## Ubiquitin carboxyl-terminal hydrolase 4/11/15 (RHTO_05201) in Rhodotorula toruloides [M7X6H9]

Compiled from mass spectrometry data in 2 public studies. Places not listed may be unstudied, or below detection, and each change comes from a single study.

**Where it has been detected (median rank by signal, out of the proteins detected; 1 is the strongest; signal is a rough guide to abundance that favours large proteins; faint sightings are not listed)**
cultured cells	rank 1600 of 3000 (2 studies, 1200 to 1900)

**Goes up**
adapted strain with 20 mmol/L H2O2 (171 h) vs parental strain without H2O2 (168 h), both in late stationary phase, in Rhodotorula toruloides cells grown on xylose in batch bioreactors: 1.7x (n=3)

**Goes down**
120 h stationary phase vs 48 h exponential phase, in Rhodotorula toruloides cells grown on xylose in batch bioreactors: 1.6x (n=3)
168 h late stationary phase vs 48 h exponential phase, in Rhodotorula toruloides cells grown on xylose in batch bioreactors: 1.6x (n=3)